Title: Exodeoxyribonuclease 7 small subunit (xseB), Staphylococcus aureus [Q2FY47]

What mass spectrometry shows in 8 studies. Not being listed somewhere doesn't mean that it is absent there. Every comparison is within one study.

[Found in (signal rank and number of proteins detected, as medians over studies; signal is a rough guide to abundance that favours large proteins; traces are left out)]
• cultured cells; rank 600 of 1600 (7 studies, 64 to 730)

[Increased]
• Staphylococcus aureus NCTC8325 cultures in Mueller-Hinton broth; stationary phase vs exponential phase: 2.5× (n=4)
• Staphylococcus aureus cultures exposed to acidic DMEM; stp deletion vs wild type: 2.1× (n=4)

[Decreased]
• Staphylococcus aureus JE2 (MRSA) cultures grown on agar; growth on bovine serum vs growth on BHI: 9.1× (n=5)
• Staphylococcus aureus JE2 (MRSA) cultures grown on agar; growth in milk vs growth on BHI: 11× (n=5)